Protein abundance in mouse E14 embryonic stem cells under standard normoxic culture (rows 1–382 of 4594)

Mouse E14 embryonic stem cells were grown without feeders on gelatin in serum- and LIF-containing medium at atmospheric oxygen (20% O2). Whole cells were lysed under denaturing conditions and digested, and peptides were fractionated and analysed by label-free mass spectrometry. These cells are the normoxic reference in a study of how low oxygen affects pluripotent stem cells.

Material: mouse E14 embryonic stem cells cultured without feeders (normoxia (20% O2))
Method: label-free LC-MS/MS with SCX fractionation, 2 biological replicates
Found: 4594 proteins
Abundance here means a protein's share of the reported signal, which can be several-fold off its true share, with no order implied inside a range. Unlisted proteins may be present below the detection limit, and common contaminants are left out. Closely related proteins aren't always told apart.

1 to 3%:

Actb
Eef1a1
Eno1
Gapdh
H4c1
Hist1h2ap/Hist1h2ao/Hist1h2an/…
Hist1h2bp/H2bc12/H2bc3/…
Hsp90ab1
Hspa8
Pkm
Ppia
Tuba1b
Tubb5

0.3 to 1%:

Aldoa
Cct3
Cfl1
Cse1l
Ddx5
Eef1b
Eef2
Eif4a1
Hnrnpk
Hsp90aa1
Hspa4
Hspd1
Ldha
Mdh2
Ncl
Npm1
Pabpc1
Pgam1
Pgk1
Prdx1
Rack1
Rpl3
Rpl4
Rpl7a
Rplp0
Rplp2
Rps27a/Uba52/Ubb/…
Rps3
Rps5
Rps8
Rpsa
Trim28
Ywhae

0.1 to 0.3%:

Actn4
Adh5
Ahcy
Akap12
Akr1b1
Arhgdia
Atic
Atp5f1a
Atp5f1b
Btf3
Cacybp
Calm3/Calm2/Calm1/…
Cand1
Canx
Caprin1
Cbx3
Cct2
Cct4
Cct5
Cct6a
Cct7
Cct8
Ddx21
Ddx39b
Dhx9
Dstn
Eef1d
Eef1g
Eif5a/Eif5a2
Eprs1
Fasn
Fkbp4
Flna
Flnb
G3bp1
Gart
Gdi2
Gm20390
H1-2
H3c2/H3-3a/H3-5
Hdgf
Hnrnpa1
Hnrnpa2b1
Hnrnpa3
Hnrnpab
Hnrnpc
Hnrnpd
Hnrnpf
Hnrnpl
Hnrnpm
Hnrnpu
Hsp90b1
Hspa5
Hspa9
Hspb1
Hspe1
Hsph1
Igf2bp1
Impdh2
Ipo5
Kpnb1
L1td1
Lars1
Lmnb1
Mat2a
Mcm3
Mif
Mthfd1
Mybbp1a
Naca
Nap1l1
Nasp
P4hb
Pa2g4
Paics
Park7
Parp1
Pcbp1
Pcbp2
Pcna
Pdia3
Pebp1
Pfn1
Ppa1
Ppid
Prdx4
Prdx6
Ptbp1
Ptges3
Ran
Rars1
Rbbp7
Rcc2
Rpl10
Rpl10a
Rpl11
Rpl12
Rpl13
Rpl13a
Rpl14
Rpl17
Rpl18
Rpl21
Rpl22
Rpl23
Rpl23a
Rpl24
Rpl27a
Rpl30
Rpl31
Rpl5
Rpl6
Rpl7
Rpl9
Rplp1
Rps12
Rps13
Rps14
Rps16
Rps17
Rps18
Rps19
Rps2
Rps21
Rps23
Rps24
Rps25
Rps26
Rps28
Rps3a
Rps4x
Rps6
Rps7
Rps9
Rsl1d1
Ruvbl1
Serbp1
Set
Slc25a5
Sod1
Stip1
Syncrip
Tardbp
Tcp1
Tkt
Top2a
Tpi1
Tpt1
Tubb4b
Txn
U2af2
Uba1
Vcp
Vdac1
Vdac2
Ywhaq
Ywhaz

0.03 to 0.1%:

Aars1
Abce1
Abcf2
Acly
Aco2
Adss2
Ahnak
Ahsa1
Aimp1
Ak2
Aldh2
Anp32a
Asns
Atox1
Atp5pd
Atp5po
Bcat1
C1qbp
Cad
Calr
Cbr1
Cdc5l
Cdv3
Chd4
Ckb
Cltc
Cnn3
Csde1
Csnk2a1
Ctnna1
Cul4b
Ddx1
Ddx39a
Ddx3x
Dnaja1
Dut
Dync1h1
Eftud2
Eif1/Eif1b
Eif2a
Eif2s2
Eif2s3x
Eif3a
Eif3b
Eif3c
Eif3d
Eif3i
Eif3l
Eif4g1
Erh
Etf1
Ezr
Farsb
Fau
Fbl
Fubp1
Fubp3
Fus
G3bp2
Gars1
Glo1
Glrx3
Glud1
Gmps
Got1
Got2
Gpi
H1-1
H1-4
H1-5
H2az1/H2az2
Hk2
Hmgb1
Hmgb2
Hnrnpa0
Hnrnpdl
Hnrnph1
Iars1
Kars1
Khsrp
Kpna2
Lap3
Lrpprc
Lrrc59
Matr3
Mcm2
Mcm4
Mcm5
Mcm7
Msh2
Msh6
Myh9
Nars1
Nop2
Nop56
Nop58
Nsun2
Nudc
Nutf2
Pabpc4
Pdcd11
Pdia4
Pdia6
Pfas
Pgd
Phb1
Phgdh
Ppp1ca
Ppp2r1a
Prdx2
Prmt1
Prpf19
Prpf8
Psat1
Psip1
Psma2
Psma5
Psma6
Psma7
Psmb1
Psmc1
Psmc2
Psmc3
Psmc6
Psmd1
Psmd11
Ptma
Puf60
Qars1
Rab1a
Ranbp1
Ranbp2
Rangap1
Rbbp4
Rif1
Rpl15
Rpl18a
Rpl19
Rpl27
Rpl28
Rpl32
Rpl37a
Rpl38
Rpl8
Rps11
Rps15a
Rrm1
Rtcb
Sf3a1
Sf3a3
Sfpq
Shmt1
Shmt2
Smarca5
Smarcc1
Snrnp200
Snu13
Sptan1
Srm
Srrm2
Ssb
St13
Strap
Taldo1
Tars1
Tln1
Tnpo1
Tpm3
Tpr
Tufm
Txnl1
Uba2
Ube2n
Upf1
Xpo1
Yars1
Ybx1
Ywhag
Ywhah

The most abundant proteins are chaperones (Hspa8, Hsp90ab1, Hsp90aa1), core histones, cytoskeletal actin and tubulins, glycolytic enzymes (Eno1, Gapdh, Pkm, Pgk1) and the translation machinery, as expected for a rapidly dividing cell line. The chromatin corepressor Trim28, important in embryonic stem cells, ranks near the top, as do the nucleolar proteins nucleolin and nucleophosmin.